# House dust mite sensitization versus vehicle in airway lipids of male BALB/c mice

Adult male BALB/c mice were sensitized and challenged intranasally with house dust mite allergen or with vehicle, and kept in filtered air. Microdissected airways were analysed by positive-mode reversed-phase lipidomics. The allergen protocol models allergic asthma, with airway inflammation and eosinophil recruitment.

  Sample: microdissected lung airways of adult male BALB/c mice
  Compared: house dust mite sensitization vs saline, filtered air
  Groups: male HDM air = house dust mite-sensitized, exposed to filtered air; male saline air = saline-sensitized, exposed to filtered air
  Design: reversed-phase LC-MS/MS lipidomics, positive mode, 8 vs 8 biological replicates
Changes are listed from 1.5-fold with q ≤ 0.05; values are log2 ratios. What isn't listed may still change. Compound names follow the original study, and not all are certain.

Of 383 compounds compared, 39 were higher and 78 lower in “male HDM air” than in “male saline air”.

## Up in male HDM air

| metabolite | log2 ratio | replicates agreeing | q |
| --- | --- | --- | --- |
| PC O-44:6 | +4.3 | 8/8 | 2e-07 |
| PC O-42:6 or PC P-42:5 | +3.3 | 8/8 | 2e-08 |
| PC O-44:4 or PC P-44:5 | +2.8 | 8/8 | 2e-07 |
| Gal-Gal-Cer 18:1/16:0 | +2.7 | 8/8 | 8e-05 |
| HexCer 18:1;O2/16:0 | +2.6 | 8/8 | 6e-08 |
| PC 44:8 | +1.4 | 8/8 | 1e-07 |
| BMP 42:10 | +1.4 | 8/8 | 7e-05 |
| PS 34:2 | +1.3 | 8/8 | 1e-05 |
| CE 22:6 | +1.2 | 8/8 | 0.002 |
| BMP 44:12 | +1.2 | 8/8 | 7e-06 |
| BMP 40:8 | +1.2 | 8/8 | 8e-05 |
| PS 36:4 | +1.2 | 8/8 | 2e-05 |
| BMP 44:11 | +1.1 | 8/8 | 0.0002 |
| PC 30:1 | +1.1 | 8/8 | 0.0001 |
| PC 44:9 | +1.1 | 7/8 | 0.004 |
| PS 32:0 | +1.1 | 8/8 | 0.001 |
| PC O-42:4 or PC P-42:5 | +1.0 | 8/8 | 0.0001 |
| PS 38:6 | +1.0 | 8/8 | 8e-06 |
| Nicotinamide | +1.0 | 8/8 | 0.0005 |
| LPC 14:0 | +0.9 | 8/8 | 0.005 |
| PC 36:5 | +0.9 | 8/8 | 0.0005 |
| CAR 16:0 | +0.9 | 8/8 | 0.0007 |
| PC 32:2 | +0.9 | 8/8 | 8e-05 |
| PC 34:4 | +0.9 | 8/8 | 7e-05 |
| PG 16:0_20:4 | +0.9 | 8/8 | 0.0004 |
| PC 32:3 | +0.8 | 8/8 | 0.002 |
| CAR 18:1 | +0.8 | 8/8 | 0.0004 |
| PG 32:1 | +0.8 | 8/8 | 0.003 |
| PC 31:1 | +0.8 | 8/8 | 0.0003 |
| PC 34:3 | +0.7 | 8/8 | 0.0001 |
| LPC 16:1 | +0.7 | 8/8 | 0.001 |
| PC 37:5 | +0.7 | 8/8 | 0.002 |
| PC O-40:3 or PC P-40:4 | +0.7 | 8/8 | 0.001 |
| PC 29:0 | +0.7 | 8/8 | 0.005 |
| Cer 42:0 | +0.7 | 8/8 | 0.0009 |
| PC 36:6 | +0.6 | 8/8 | 0.002 |
| PC 35:4 | +0.6 | 8/8 | 0.0001 |
| PS 18:0_18:2 | +0.6 | 8/8 | 0.0004 |
| PE 16:0_16:0 | +0.6 | 8/8 | 0.0005 |

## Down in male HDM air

| name | log2 ratio | replicates agreeing | q |
| --- | --- | --- | --- |
| TG 18:2_18:3_22:6 | -1.5 | 8/8 | 0.0008 |
| TG 9:0_16:0_18:2 | -1.4 | 8/8 | 0.0009 |
| TG 46:4 | -1.3 | 8/8 | 0.0005 |
| TG 50:6 | -1.3 | 8/8 | 0.003 |
| TG 48:5 | -1.3 | 8/8 | 0.001 |
| TG 9:0_16:0_18:1 | -1.2 | 8/8 | 0.003 |
| TG 46:3 | -1.1 | 8/8 | 0.002 |
| TG 16:1_18:2_18:4 | -1.1 | 8/8 | 0.001 |
| TG 48:4 | -1.1 | 8/8 | 0.002 |
| TG 54:7 | -1.1 | 8/8 | 0.0005 |
| TG 42:3 | -1.1 | 8/8 | 0.003 |
| TG 54:6 | -1.1 | 8/8 | 0.001 |
| TG 53:5 | -1.0 | 8/8 | 0.001 |
| TG 14:0_15:0_18:2 | -1.0 | 8/8 | 0.005 |
| TG 44:2 | -1.0 | 8/8 | 0.002 |
| TG 54:8 | -1.0 | 8/8 | 0.002 |
| TG 51:3 | -1.0 | 8/8 | 0.004 |
| TG 17:0_18:1_22:6 | -0.9 | 8/8 | 0.001 |
| TG 58:9 | -0.9 | 8/8 | 0.0006 |
| TG 50:5 | -0.9 | 8/8 | 0.003 |
| TG 15:0_18:1_22:6 | -0.9 | 8/8 | 0.001 |
| TG 53:4 | -0.9 | 8/8 | 0.003 |
| TG 58:10 | -0.9 | 8/8 | 0.0005 |
| DG 43:9 | -0.9 | 8/8 | 0.005 |
| TG 19:1_18:2_18:2 | -0.9 | 8/8 | 0.004 |
| TG 54:5 | -0.9 | 8/8 | 0.003 |
| TG 51:4 | -0.9 | 8/8 | 0.003 |
| TG 18:1_18:1_18:3;O | -0.9 | 8/8 | 0.007 |
| TG 52:6 | -0.9 | 8/8 | 0.003 |
| TG 49:3 | -0.9 | 8/8 | 0.008 |
| TG 56:8 | -0.9 | 8/8 | 0.001 |
| TG 42:0 | -0.9 | 8/8 | 0.004 |
| TG 53:3 | -0.9 | 8/8 | 0.003 |
| TG 52:5 | -0.8 | 8/8 | 0.005 |
| TG 19:1_20:1_18:2 | -0.8 | 8/8 | 0.005 |
| TG 49:2 | -0.8 | 8/8 | 0.004 |
| TG 56:9 | -0.8 | 8/8 | 0.003 |
| TG 50:4 | -0.8 | 8/8 | 0.005 |
| TG 51:2 | -0.8 | 8/8 | 0.006 |
| TG 8:0_18:1_18:2 | -0.8 | 8/8 | 0.003 |
| TG 46:2 | -0.8 | 8/8 | 0.007 |
| TG 25:0_18:1_18:2 | -0.8 | 8/8 | 0.007 |
| TG 40:0 | -0.8 | 8/8 | 0.005 |
| TG 18:1_19:1_18:2 | -0.8 | 8/8 | 0.003 |
| TG 59:3 | -0.8 | 8/8 | 0.006 |
| TG 57:2 | -0.8 | 8/8 | 0.003 |
| TG 62:4 | -0.8 | 8/8 | 0.002 |
| TG 42:1 | -0.7 | 8/8 | 0.007 |
| TG 64:3 | -0.7 | 8/8 | 0.007 |
| TG 58:8 | -0.7 | 8/8 | 0.003 |
| TG 14:0_18:2_20:5 | -0.7 | 8/8 | 0.004 |
| TG 64:4 | -0.7 | 8/8 | 0.03 |
| TG 18:1_19:1_20:1 | -0.7 | 8/8 | 0.002 |
| TG 59:2 | -0.7 | 8/8 | 0.01 |
| TG 56:5 | -0.7 | 8/8 | 0.002 |
| TG 16:0_16:0_22:6 | -0.7 | 8/8 | 0.006 |
| PC 41:6 | -0.7 | 8/8 | 0.002 |
| TG 58:4 | -0.7 | 8/8 | 0.003 |
| TG 49:1 | -0.7 | 8/8 | 0.007 |
| TG 40:1 | -0.7 | 7/8 | 0.02 |
| TG 14:0_15:0_16:0 | -0.7 | 8/8 | 0.01 |
| TG 54:4 | -0.7 | 8/8 | 0.006 |
| TG 56:7 | -0.7 | 8/8 | 0.003 |
| TG 55:3 | -0.6 | 8/8 | 0.003 |
| TG 60:5 | -0.6 | 8/8 | 0.003 |
| TG 58:3 | -0.6 | 8/8 | 0.002 |
| DG 18:0_20:4 | -0.6 | 8/8 | 0.0002 |
| TG 57:1 | -0.6 | 7/8 | 0.01 |
| TG 42:2 | -0.6 | 8/8 | 0.01 |
| DG 43:8 | -0.6 | 8/8 | 0.005 |
| HexCer 18:1;O2/18:0 | -0.6 | 8/8 | 0.02 |
| TG 56:6 | -0.6 | 8/8 | 0.004 |
| TG 64:2 | -0.6 | 8/8 | 0.03 |
| TG 14:0_16:1_22:6 | -0.6 | 8/8 | 0.01 |
| TG 56:3 | -0.6 | 8/8 | 0.006 |
| TG 23:0_18:1_20:1 | -0.6 | 8/8 | 0.02 |
| TG 58:6 | -0.6 | 8/8 | 0.002 |
| TG 18:0_20:4_22:5 | -0.6 | 8/8 | 0.0008 |

Long-chain ether phosphatidylcholines, glycosphingolipids and bis(monoacylglycero)phosphates rise, together with several phosphatidylserines and acylcarnitines. The decreases are almost all triacylglycerols, particularly those carrying polyunsaturated chains such as 22:6 and 18:3. Inflammatory cell influx may contribute to the pattern.